Persistent organic pollutants in a fortified human serum reference material (NIST SRM 1958) measured by GC-HRMS

NIST SRM 1958 is a pooled human serum that has been fortified with known amounts of persistent organic pollutants and issued with certified or reference concentrations, so that laboratories can check the accuracy of their methods. Here aliquots were extracted in one step with acidified hexane–ethyl acetate (express liquid extraction) and analysed by gas chromatography with high-resolution Orbitrap mass spectrometry using electron ionization. The targets are polychlorinated biphenyls (PCBs), polybrominated diphenyl ethers and biphenyls (PBDEs, PBBs) and organochlorine pesticides such as DDT metabolites, chlordanes and hexachlorocyclohexanes.

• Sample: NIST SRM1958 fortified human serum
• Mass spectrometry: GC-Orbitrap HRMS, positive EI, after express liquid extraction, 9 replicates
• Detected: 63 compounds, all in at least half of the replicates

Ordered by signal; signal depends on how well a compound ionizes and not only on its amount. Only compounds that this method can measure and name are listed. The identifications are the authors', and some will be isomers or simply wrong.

1. 4,4'-DDE
2. 2,4'-DDE
3. PCB 28
4. Hexachlorobenzene
5. PCB-18
6. PCB-66
7. PCB-74
8. PCB-138 or PCB-158
9. PCB-118
10. PCB-167
11. PCB-157
12. PCB-49
13. PCB-99
14. PCB-110
15. PCB-105
16. PCB 153
17. PCB 101
18. PCB-44
19. PCB-196
20. 2,4'-DDD
21. PBDE 47
22. PCB-156
23. Mirex
24. PBDE-17
25. PCB-189
26. PCB-149
27. PCB-128
28. PBDE-28_33
29. PCB-146
30. PCB 180
31. PCB-151
32. PCB-183
33. PCB-187
34. PCB 170
35. gamma-Hexachlorocyclohexane
36. PCB-172
37. trans-Nonachlor
38. cis-Chlordane
39. beta-Hexachlorocyclohexane
40. PCB-178
41. PBDE 99
42. PCB-87
43. alpha-Hexachlorocyclohexane
44. PCB-177
45. PCB-199
46. PCB-209  found in 7 of 9
47. PCB-195
48. PBDE 100
49. trans-Chlordane
50. PCB-206
51. PBDE-85
52. PBDE-153
53. PCB-194
54. cis-Nonachlor
55. PBDE 154
56. PBDE-66
57. Octachlorostyrene
58. 4,4'-DDT
59. Oxychlordane
60. PBB-153
61. PCB-123
62. PBDE-183  found in 6 of 9
63. PCB-114  found in 7 of 9

Every entry is a spiked legacy contaminant rather than an endogenous serum component, so the list shows the fortified panel and not the usual make-up of human serum. The DDT breakdown product 4,4'-DDE, hexachlorobenzene and lower-chlorinated PCBs such as PCB 28 give the strongest signals, while the parent 4,4'-DDT, oxychlordane and PBDE-183 are near the bottom. The replicates are repeat aliquots of one pooled reference material, not separate individuals.